**Particulate polar metabolites at 175 m versus the deep chlorophyll maximum in the North Pacific Subtropical Gyre**

Suspended particles were filtered from 175 m depth and from the deep chlorophyll maximum (DCM) along a transect across an eddy dipole in the North Pacific Subtropical Gyre. At 175 m, near the base of the euphotic zone, light is very dim, so living phytoplankton are sparse and particles are largely heterotrophic cells and detritus. Polar metabolites were quantified by targeted HILIC mass spectrometry in positive mode.

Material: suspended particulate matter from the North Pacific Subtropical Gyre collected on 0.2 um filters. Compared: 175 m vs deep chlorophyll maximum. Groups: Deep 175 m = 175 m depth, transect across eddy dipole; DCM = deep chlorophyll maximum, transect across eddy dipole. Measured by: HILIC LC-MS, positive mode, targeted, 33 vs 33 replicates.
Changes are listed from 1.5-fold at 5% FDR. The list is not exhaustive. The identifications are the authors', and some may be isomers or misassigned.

Of 45 compounds compared, none was higher and 35 lower in “Deep 175 m” than in “DCM”.

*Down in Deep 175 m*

| molecule | factor | same direction in |
| --- | --- | --- |
| 2-O-alpha-D-Glucosylglycerol | 46× | 8/8 |
| Dimethylsulfonioacetate | 19× | 33/33 |
| Glycerophosphocholine | 9.8× | 33/33 |
| Methionine | 6.1× | 32/32 |
| Alanine | 5.4× | 33/33 |
| Aspartic acid | 5.2× | 33/33 |
| Citrulline | 4.9× | 33/33 |
| Guanosine | 4.7× | 33/33 |
| Glycine | 4.6× | 32/33 |
| Sarcosine | 4.5× | 33/33 |
| Glutamine | 4.3× | 33/33 |
| Creatine | 4.2× | 32/33 |
| Homarine | 4.1× | 33/33 |
| Arginine | 3.9× | 33/33 |
| Threonine | 3.5× | 33/33 |
| Cytidine | 3.4× | 33/33 |
| Hydroxyisoleucine | 3.2× | 33/33 |
| Adenosine | 3.2× | 33/33 |
| Proline | 2.7× | 33/33 |
| Deoxyadenosine | 2.7× | 33/33 |
| Turicine | 2.6× | 33/33 |
| Proline betaine | 2.6× | 33/33 |
| Trigonelline | 2.6× | 33/33 |
| Trimethylamine N-oxide | 2.5× | 32/33 |
| Ectoine | 2.5× | 33/33 |
| Asparagine | 2.4× | 33/33 |
| Glutamic acid | 2.4× | 33/33 |
| Betaine | 2.3× | 33/33 |
| Carnitine | 2.3× | 33/33 |
| Dimethylsulfoniopropionate | 2.3× | 33/33 |
| Tyrosine | 2.3× | 33/33 |
| Nicotinic acid | 2.1× | 33/33 |
| Leucine | 2× | 33/33 |
| Lysine | 2× | 33/33 |
| Histidine | 1.7× | 33/33 |

Nearly every metabolite measured is lower at 175 m, as expected when concentrations are expressed per litre of seawater and particle biomass falls sharply toward the base of the euphotic zone. The steepest declines are in the cyanobacterial osmolyte glucosylglycerol and in the sulfonium compound dimethylsulfonioacetate, both linked to phototrophs.